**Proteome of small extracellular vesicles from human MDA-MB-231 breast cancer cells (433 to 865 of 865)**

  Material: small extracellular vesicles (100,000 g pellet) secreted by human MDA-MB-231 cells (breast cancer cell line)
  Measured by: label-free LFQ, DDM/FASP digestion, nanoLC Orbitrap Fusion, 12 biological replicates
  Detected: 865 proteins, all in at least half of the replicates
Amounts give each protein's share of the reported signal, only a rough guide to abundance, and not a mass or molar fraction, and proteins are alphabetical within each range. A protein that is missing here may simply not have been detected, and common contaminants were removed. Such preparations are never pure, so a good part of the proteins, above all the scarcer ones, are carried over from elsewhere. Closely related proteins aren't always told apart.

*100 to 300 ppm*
  ACSL3 Fatty acid CoA ligase Acsl3
  AGTRAP Type-1 angiotensin II receptor-associated protein
  ALCAM CD166 antigen
  ANXA8/ANXA8L1 Annexin A8
  AREG Amphiregulin
  ARF4 ADP-ribosylation factor 4
  ARPC1B Actin-related protein 2/3 complex subunit 1B
  ARPC2 Actin-related protein 2/3 complex subunit 2
  ASS1 Argininosuccinate synthase
  ATG9A Autophagy-related protein 9A
  BASP1 Brain acid soluble protein 1
  C1QBP Complement component 1 Q subcomponent-binding protein, mitochondrial
  C1S Complement C1s subcomponent
  CAPZA1 F-actin-capping protein subunit alpha-1
  CD276 CD276 antigen
  CD47 Leukocyte surface antigen CD47
  CD55 Complement decay-accelerating factor
  CEP55 Centrosomal protein of 55 kDa
  CNPY2 Protein canopy homolog 2
  CTNNB1 Catenin beta-1
  CYB5R3 NADH-cytochrome b5 reductase 3
  DAD1 Dolichyl-diphosphooligosaccharide--protein glycosyltransferase subunit DAD1
  DIP2B Disco-interacting protein 2 homolog B
  DNAJA2 DnaJ homolog subfamily A member 2
  DSTN Destrin
  FGFBP1 Fibroblast growth factor-binding protein 1
  FLNB Filamin-B
  GAS6 Growth arrest-specific protein 6
  GOLM1 Golgi membrane protein 1
  HGS Hepatocyte growth factor-regulated tyrosine kinase substrate
  HNRNPK Heterogeneous nuclear ribonucleoprotein K
  LAMP2 Lysosome-associated membrane glycoprotein 2
  LRP1 Prolow-density lipoprotein receptor-related protein 1
  MMP19 Matrix metalloproteinase-19
  MTHFD1 C-1-tetrahydrofolate synthase, cytoplasmic
  MYL12A/MYL12B/MYL9 Myosin regulatory light chain 12A
  NAP1L1 Nucleosome assembly protein 1-like 1
  NIBAN2 Protein Niban 2
  NID1 Nidogen-1
  NOMO2/NOMO3/NOMO1 BOS complex subunit NOMO2
  NPM1 Nucleophosmin
  NSDHL Sterol-4-alpha-carboxylate 3-dehydrogenase, decarboxylating
  PFKP ATP-dependent 6-phosphofructokinase, platelet type
  PGD 6-phosphogluconate dehydrogenase, decarboxylating
  PON2 Serum paraoxonase/arylesterase 2
  PPP2R1A Serine/threonine-protein phosphatase 2A 65 kDa regulatory subunit A alpha isoform
  PRMT1 Protein arginine N-methyltransferase 1
  PRNP Major prion protein
  PSAP Prosaposin
  PSCA Prostate stem cell antigen
  PSMB3 Proteasome subunit beta type-3
  PSMB4 Proteasome subunit beta type-4
  PSMC4 26S proteasome regulatory subunit 6B
  PSMD12 26S proteasome non-ATPase regulatory subunit 12
  RAB2A Ras-related protein Rab-2A
  RAB35 Ras-related protein Rab-35
  RAB5C Ras-related protein Rab-5C
  RARS1 Arginine--tRNA ligase, cytoplasmic
  RPL13 Large ribosomal subunit protein eL13
  RPL17 Large ribosomal subunit protein uL22
  RPL19 Large ribosomal subunit protein eL19
  RPL23 Large ribosomal subunit protein uL14
  RPL6 Large ribosomal subunit protein eL6
  RUVBL1 RuvB-like 1
  RUVBL2 RuvB-like 2
  SCAMP1 Secretory carrier-associated membrane protein 1
  SEPTIN7 Septin-7
  SERINC1 Serine incorporator 1
  SNRNP200 U5 small nuclear ribonucleoprotein 200 kDa helicase
  SPCS2 Signal peptidase complex subunit 2
  SSBP1 Single-stranded DNA-binding protein, mitochondrial
  ST13/ST13P5/ST13P4 Hsc70-interacting protein
  TARS1 Threonine--tRNA ligase 1, cytoplasmic
  TFG Protein TFG
  TM9SF2 Transmembrane 9 superfamily member 2
  TMED5 Transmembrane emp24 domain-containing protein 5
  TMEM43 Transmembrane protein 43
  TPBG Trophoblast glycoprotein
  TUBA1A/TUBA3D/TUBA3C/… Tubulin alpha-1A chain
  TXN Thioredoxin
  VDAC1 Non-selective voltage-gated ion channel VDAC1
  VPS37C Vacuolar protein sorting-associated protein 37C
  WDR18 WD repeat-containing protein 18
  XRCC5 X-ray repair cross-complementing protein 5
  YES1 Tyrosine-protein kinase Yes

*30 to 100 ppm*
  AARS1 Alanine--tRNA ligase, cytoplasmic
  ACSL1 Long-chain-fatty-acid--CoA ligase 1
  ACSL4 Long-chain-fatty-acid--CoA ligase 4
  ACTR1A Alpha-centractin
  ADAM15 Disintegrin and metalloproteinase domain-containing protein 15
  ADSS2 Adenylosuccinate synthetase isozyme 2
  AKR1B1 Aldo-keto reductase family 1 member B1
  ALDH3A2 Aldehyde dehydrogenase family 3 member A2
  ANGPTL4 Angiopoietin-related protein 4
  AP2A1 AP-2 complex subunit alpha-1
  AP2B1 AP-2 complex subunit beta
  AP2M1 AP-2 complex subunit mu
  ARL6IP1 ADP-ribosylation factor-like protein 6-interacting protein 1
  ARL6IP5 PRA1 family protein 3
  ASNS Asparagine synthetase [glutamine-hydrolyzing]
  ATP12A Potassium-transporting ATPase alpha chain 2
  ATP2B4 Plasma membrane calcium-transporting ATPase 4
  ATP5F1B ATP synthase F(1) complex subunit beta, mitochondrial
  ATP6V0A1 V-type proton ATPase 116 kDa subunit a 1
  ATP6V0D1 V-type proton ATPase subunit d 1
  ATP6V1A V-type proton ATPase catalytic subunit A
  C1QTNF3 Complement C1q tumor necrosis factor-related protein 3
  CA12 Carbonic anhydrase 12
  CAB39 Calcium-binding protein 39
  CAND1 Cullin-associated NEDD8-dissociated protein 1
  CAP1 Adenylyl cyclase-associated protein 1
  CAPN2 Calpain-2 catalytic subunit
  CAPNS1 Calpain small subunit 1
  CASK Peripheral plasma membrane protein CASK
  CBR1 Carbonyl reductase [NADPH] 1
  CCAR2 Cell cycle and apoptosis regulator protein 2
  CD2AP CD2-associated protein
  CD70 CD70 antigen
  CD99 CD99 antigen
  CDK1 Cyclin-dependent kinase 1
  CHMP2A Charged multivesicular body protein 2a
  CHMP4B Charged multivesicular body protein 4b
  CHP1 Calcineurin B homologous protein 1
  COL12A1 Collagen alpha-1(XII) chain
  COL17A1 Collagen alpha-1(XVII) chain
  COL4A1 Collagen alpha-1(IV) chain
  COLGALT1 Procollagen galactosyltransferase 1
  COMT Catechol O-methyltransferase
  COPG1 Coatomer subunit gamma-1
  CORO1A Coronin-1A
  CORO1C Coronin-1C
  CPNE1 Copine-1
  CSNK2A1/CSNK2A3 Casein kinase II subunit alpha
  CTSC Dipeptidyl peptidase 1
  CYB5B Cytochrome b5 type B
  CYP51A1 Lanosterol 14-alpha demethylase
  DDX17 Probable ATP-dependent RNA helicase DDX17
  DERL1 Derlin-1
  DHX15 ATP-dependent RNA helicase DHX15
  DLG1 Disks large homolog 1
  DNAJB11 DnaJ homolog subfamily B member 11
  DNAJC3 DnaJ homolog subfamily C member 3
  DPM1 Dolichol-phosphate mannosyltransferase subunit 1
  DPP7 Dipeptidyl peptidase 2
  ECH1 Delta(3,5)-Delta(2,4)-dienoyl-CoA isomerase, mitochondrial
  EFEMP1 EGF-containing fibulin-like extracellular matrix protein 1
  EFNB1 Ephrin-B1
  EFTUD2 116 kDa U5 small nuclear ribonucleoprotein component
  EGFR Epidermal growth factor receptor
  EHD2 EH domain-containing protein 2
  EHD3 EH domain-containing protein 3
  EIF3A Eukaryotic translation initiation factor 3 subunit A
  EIF3B Eukaryotic translation initiation factor 3 subunit B
  EIF3C/EIF3CL Eukaryotic translation initiation factor 3 subunit C
  EIF3L Eukaryotic translation initiation factor 3 subunit L
  EIF4A3 Eukaryotic initiation factor 4A-III
  EIF5A/EIF5AL1/EIF5A2 Eukaryotic translation initiation factor 5A-1
  EMB Embigin
  EMC1 ER membrane protein complex subunit 1
  EMC2 ER membrane protein complex subunit 2
  ENDOD1 Endonuclease domain-containing 1 protein
  EPHB4 Ephrin type-B receptor 4
  ERGIC3 Endoplasmic reticulum-Golgi intermediate compartment protein 3
  ERLIN1 Erlin-1
  ESD S-formylglutathione hydrolase
  ESYT1 Extended synaptotagmin-1
  FAH Fumarylacetoacetase
  FAM3C Protein FAM3C
  FAS Tumor necrosis factor receptor superfamily member 6
  FDFT1 Squalene synthase
  FKBP1A Peptidyl-prolyl cis-trans isomerase FKBP1A
  FLOT1 Flotillin-1
  FLOT2 Flotillin-2
  G6PD Glucose-6-phosphate 1-dehydrogenase
  GALNT2 Polypeptide N-acetylgalactosaminyltransferase 2
  GARS1 Glycine--tRNA ligase
  GART Trifunctional purine biosynthetic protein adenosine-3
  GCN1 Stalled ribosome sensor GCN1
  GGH Gamma-glutamyl hydrolase
  GNA11 Guanine nucleotide-binding protein subunit alpha-11
  GNA13 Guanine nucleotide-binding protein subunit alpha-13
  GNAQ Guanine nucleotide-binding protein G(q) subunit alpha
  GNB4 Guanine nucleotide-binding protein subunit beta-4
  GPRC5C G-protein coupled receptor family C group 5 member C
  H2AX Histone H2AX
  HEXB Beta-hexosaminidase subunit beta
  HNRNPH1 Heterogeneous nuclear ribonucleoprotein H
  HPRT1 Hypoxanthine-guanine phosphoribosyltransferase
  HSD17B4 Peroxisomal multifunctional enzyme type 2
  HSPH1 Heat shock protein 105 kDa
  IER3IP1 Immediate early response 3-interacting protein 1
  IKBIP Inhibitor of nuclear factor kappa-B kinase-interacting protein
  ITGB5 Integrin beta-5
  KIF23 Kinesin-like protein KIF23
  KIRREL1 Kin of IRRE-like protein 1
  KPNB1 Importin subunit beta-1
  LAS1L Ribosomal biogenesis protein LAS1L
  LDLR Low-density lipoprotein receptor
  LGALS3 Galectin-3
  LIMS1 LIM and senescent cell antigen-like-containing domain protein 1
  LIN7C Protein lin-7 homolog C
  LNPEP Leucyl-cystinyl aminopeptidase
  LYN Tyrosine-protein kinase Lyn
  MAP4K4 Mitogen-activated protein kinase kinase kinase kinase 4
  MARCKS Myristoylated alanine-rich C-kinase substrate
  MARS1 Methionine--tRNA ligase, cytoplasmic
  MCFD2 Multiple coagulation factor deficiency protein 2
  MDH1 Malate dehydrogenase, cytoplasmic
  MESD LRP chaperone MESD
  MLEC Malectin
  MOGS Mannosyl-oligosaccharide glucosidase
  MPDU1 Mannose-P-dolichol utilization defect 1 protein
  MPZL2 Myelin protein zero-like protein 2
  MSMO1 Methylsterol monooxygenase 1
  MTDH Protein LYRIC
  MUC16 Mucin-16
  MYADM Myeloid-associated differentiation marker
  MYO1D Unconventional myosin-Id
  NAP1L4 Nucleosome assembly protein 1-like 4
  NAPA Alpha-soluble NSF attachment protein
  NARS1 Asparagine--tRNA ligase, cytoplasmic
  NEDD4L E3 ubiquitin-protein ligase NEDD4-like
  NENF Neudesin
  NONO Non-POU domain-containing octamer-binding protein
  NOP56 Nucleolar protein 56
  NPEPPS Puromycin-sensitive aminopeptidase
  NQO1 NAD(P)H dehydrogenase [quinone] 1
  NUCB2 Nucleobindin-2
  NUTF2 Nuclear transport factor 2
  OLA1 Obg-like ATPase 1
  P4HA2 Prolyl 4-hydroxylase subunit alpha-2
  PABPC1/PABPC3/PABPC4 Polyadenylate-binding protein 1
  PAFAH1B1 Platelet-activating factor acetylhydrolase IB subunit beta
  PARK7 Parkinson disease protein 7
  PCBP1 Poly(rC)-binding protein 1
  PCBP2 Poly(rC)-binding protein 2
  PERP p53 apoptosis effector related to PMP-22
  PGM1 Phosphoglucomutase-1
  PGRMC1 Membrane-associated progesterone receptor component 1
  PGRMC2 Membrane-associated progesterone receptor component 2
  PHGDH D-3-phosphoglycerate dehydrogenase
  PLAUR Urokinase plasminogen activator surface receptor
  PLEKHB2 Pleckstrin homology domain-containing family B member 2
  PLTP Phospholipid transfer protein
  PLXNB2 Plexin-B2
  POR NADPH--cytochrome P450 reductase
  PPA1 Inorganic pyrophosphatase
  PPP2R2A/PPP2R2D Serine/threonine-protein phosphatase 2A 55 kDa regulatory subunit B alpha isoform
  PRDX2 Peroxiredoxin-2
  PROCR Endothelial protein C receptor
  PRPF19 Pre-mRNA-processing factor 19
  PRPF8 Pre-mRNA-processing-splicing factor 8
  PSMB7 Proteasome subunit beta type-7
  PSMB8 Proteasome subunit beta type-8
  PSMD1 26S proteasome non-ATPase regulatory subunit 1
  PSMD14 26S proteasome non-ATPase regulatory subunit 14
  PSMD6 26S proteasome non-ATPase regulatory subunit 6
  PSMD7 26S proteasome non-ATPase regulatory subunit 7
  PTGES3 Prostaglandin E synthase 3
  PTK7 Inactive tyrosine-protein kinase 7
  RAB1B/RAB1C Ras-related protein Rab-1B
  RAB3D Ras-related protein Rab-3D
  RAB8A Ras-related protein Rab-8A
  RACGAP1 Rac GTPase-activating protein 1
  RAP1A Ras-related protein Rap-1A
  RAP2B Ras-related protein Rap-2b
  RAP2C Ras-related protein Rap-2c
  RCN2 Reticulocalbin-2
  RDX Radixin
  RER1 Protein RER1
  RPF2 Ribosome production factor 2 homolog
  RPL11 Large ribosomal subunit protein uL5
  RPL12 Large ribosomal subunit protein uL11
  RPL27 Large ribosomal subunit protein eL27
  RPL30 Large ribosomal subunit protein eL30
  RPL36AL/RPL36A Ribosomal protein eL42-like
  RPL8 Large ribosomal subunit protein uL2
  RPS13 Small ribosomal subunit protein uS15
  RSU1 Ras suppressor protein 1
  RTN3 Reticulon-3
  S100A13 Protein S100-A13
  SCAMP2 Secretory carrier-associated membrane protein 2
  SCAMP4 Secretory carrier-associated membrane protein 4
  SCRIB Protein scribble homolog
  SEC11A Signal peptidase complex catalytic subunit SEC11A
  SEC61A1 Protein transport protein Sec61 subunit alpha isoform 1
  SELENOF Selenoprotein F
  SEPTIN6 Septin-6
  SEPTIN9 Septin-9
  SERINC3 Serine incorporator 3
  SH3GL1 Endophilin-A2
  SIGMAR1 Sigma non-opioid intracellular receptor 1
  SLC12A2 Solute carrier family 12 member 2
  SLC20A1 Sodium-dependent phosphate transporter 1
  SLC26A2 Sulfate transporter
  SLC31A1 High affinity copper uptake protein 1
  SLC39A6 Zinc transporter ZIP6
  SLC6A15 Sodium-dependent neutral amino acid transporter B(0)AT2
  SLPI Antileukoproteinase
  SMPDL3B Acid sphingomyelinase-like phosphodiesterase 3b
  SNAP23 Synaptosomal-associated protein 23
  SND1 Staphylococcal nuclease domain-containing protein 1
  SOD1 Superoxide dismutase [Cu-Zn]
  SPCS3 Signal peptidase complex subunit 3
  SPTLC2 Serine palmitoyltransferase 2
  STAM Signal transducing adapter molecule 1
  STEAP3 Metalloreductase STEAP3
  STRAP Serine-threonine kinase receptor-associated protein
  STX4 Syntaxin-4
  STXBP3 Syntaxin-binding protein 3
  SUMF2 Inactive C-alpha-formylglycine-generating enzyme 2
  TGOLN2 Trans-Golgi network integral membrane protein 2
  TKT Transketolase
  TM9SF3 Transmembrane 9 superfamily member 3
  TMED4 Transmembrane emp24 domain-containing protein 4
  TMEM165 Putative divalent cation/proton antiporter TMEM165
  TMT1A Thiol S-methyltransferase TMT1A
  TOLLIP Toll-interacting protein
  TRIM23 E3 ubiquitin-protein ligase TRIM23
  TTLL12 Tubulin--tyrosine ligase-like protein 12
  TUBA1C Tubulin alpha-1C chain
  TXNDC12 Thioredoxin domain-containing protein 12
  UBE2D2/UBE2D3 Ubiquitin-conjugating enzyme E2 D2
  USP5 Ubiquitin carboxyl-terminal hydrolase 5
  UXS1 UDP-glucuronic acid decarboxylase 1
  VARS1 Valine--tRNA ligase
  VDAC2 Non-selective voltage-gated ion channel VDAC2
  VPS35 Vacuolar protein sorting-associated protein 35
  VPS4B Vacuolar protein sorting-associated protein 4B
  VTA1 Vacuolar protein sorting-associated protein VTA1 homolog
  XRCC6 X-ray repair cross-complementing protein 6
  ZMPSTE24 CAAX prenyl protease 1 homolog

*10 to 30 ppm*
  ACOT7 Cytosolic acyl coenzyme A thioester hydrolase
  AIMP2 Aminoacyl tRNA synthase complex-interacting multifunctional protein 2
  APP Amyloid-beta precursor protein
  ARPC3 Actin-related protein 2/3 complex subunit 3
  BAG5 BAG family molecular chaperone regulator 5
  BAIAP2 BAR/IMD domain-containing adapter protein 2
  BLVRA Biliverdin reductase A
  BRIX1 Ribosome biogenesis protein BRX1 homolog
  CA2 Carbonic anhydrase 2
  CERS2 Ceramide synthase 2
  CHMP1A Charged multivesicular body protein 1a
  CHMP5 Charged multivesicular body protein 5
  CLCA2 Calcium-activated chloride channel regulator 2
  CLDND1 Claudin domain-containing protein 1
  CLPTM1 Putative lipid scramblase CLPTM1
  COTL1 Coactosin-like protein
  CSNK2B Casein kinase II subunit beta
  CTPS1 CTP synthase 1
  CXADR Coxsackievirus and adenovirus receptor
  DAGLB Diacylglycerol lipase-beta
  DDX21 Nucleolar RNA helicase 2
  DDX5 Probable ATP-dependent RNA helicase DDX5
  DNAJC10 DnaJ homolog subfamily C member 10
  DNAJC13 DnaJ homolog subfamily C member 13
  DNM1L Dynamin-1-like protein
  DPYSL2 Dihydropyrimidinase-related protein 2
  DSG2 Desmoglein-2
  EEF1E1 Eukaryotic translation elongation factor 1 epsilon-1
  EIF3F Eukaryotic translation initiation factor 3 subunit F
  EIF3I Eukaryotic translation initiation factor 3 subunit I
  EIF4E/EIF4E1B Eukaryotic translation initiation factor 4E
  EPPK1 Epiplakin
  ERGIC2 Endoplasmic reticulum-Golgi intermediate compartment protein 2
  ERLIN2 Erlin-2
  ERMP1 Endoplasmic reticulum metallopeptidase 1
  FKBP2 Peptidyl-prolyl cis-trans isomerase FKBP2
  GNAS Guanine nucleotide-binding protein G(s) subunit alpha isoforms XLas
  GOLGA7 Golgin subfamily A member 7
  GOLT1B Vesicle transport protein GOT1B
  GPC1 Glypican-1
  H2AC20/H2AC18 Histone H2A type 2-C
  HNRNPC/HNRNPCL4/HNRNPCL1/… Heterogeneous nuclear ribonucleoproteins C1/C2
  IPO5 Importin-5
  IPO7 Importin-7
  ITM2B Integral membrane protein 2B
  ITPR3 Inositol 1,4,5-trisphosphate-gated calcium channel ITPR3
  KPNA6/KPNA5/KPNA1 Importin subunit alpha-7
  LBR Delta(14)-sterol reductase LBR
  MDH2 Malate dehydrogenase, mitochondrial
  MMS19 MMS19 nucleotide excision repair protein homolog
  MYBBP1A Myb-binding protein 1A
  NCLN BOS complex subunit NCLN
  NDRG1 Protein NDRG1
  NOL9 Polynucleotide 5'-hydroxyl-kinase NOL9
  NOP58 Nucleolar protein 58
  OTUB1 Ubiquitin thioesterase OTUB1
  PEBP1 Phosphatidylethanolamine-binding protein 1
  PKP3 Plakophilin-3
  PPP6C Serine/threonine-protein phosphatase 6 catalytic subunit
  PSAT1 Phosphoserine aminotransferase
  PSEN1 Presenilin-1
  PVR Poliovirus receptor
  QARS1 Glutamine--tRNA ligase
  RPL35 Large ribosomal subunit protein uL29
  RPL37A/RPL37AP8 Large ribosomal subunit protein eL43
  RPLP1 Large ribosomal subunit protein P1
  RPS10 Small ribosomal subunit protein eS10
  RTCB RNA-splicing ligase RtcB homolog
  S100A9 Protein S100-A9
  SACM1L Phosphatidylinositol-3-phosphatase SAC1
  SARS1 Serine--tRNA ligase, cytoplasmic
  SCARB2 Lysosome membrane protein 2
  SERINC5 Serine incorporator 5
  SLC16A7 Monocarboxylate transporter 2
  SLC4A7 Sodium bicarbonate cotransporter 3
  SPINT2 Kunitz-type protease inhibitor 2
  SRC Proto-oncogene tyrosine-protein kinase Src
  STXBP2 Syntaxin-binding protein 2
  TECR Very-long-chain enoyl-CoA reductase
  TMX3 Protein disulfide-isomerase TMX3
  TOM1L1 TOM1-like protein 1
  TSKU Tsukushi
  UBR4 E3 ubiquitin-protein ligase UBR4
  VKORC1L1 Vitamin K epoxide reductase complex subunit 1-like protein 1
  VPS25 Vacuolar protein-sorting-associated protein 25
  VPS4A Vacuolar protein sorting-associated protein 4A
  XPO1 Exportin-1
  YARS1 Tyrosine--tRNA ligase, cytoplasmic

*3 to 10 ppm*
  BUB3 Mitotic checkpoint protein BUB3
  FH Fumarate hydratase, mitochondrial
  HEATR1 HEAT repeat-containing protein 1
  KARS1 Lysine--tRNA ligase
  P3H1 Prolyl 3-hydroxylase 1
  POLR2H DNA-directed RNA polymerases I, II, and III subunit RPABC3
  QSOX2 Sulfhydryl oxidase 2
  RPS7 Small ribosomal subunit protein eS7
  RRP12 RRP12-like protein
  SNRPD1 Small nuclear ribonucleoprotein Sm D1
  STAT3 Signal transducer and activator of transcription 3
  TNFRSF10B Tumor necrosis factor receptor superfamily member 10B
  TOR3A Torsin-3A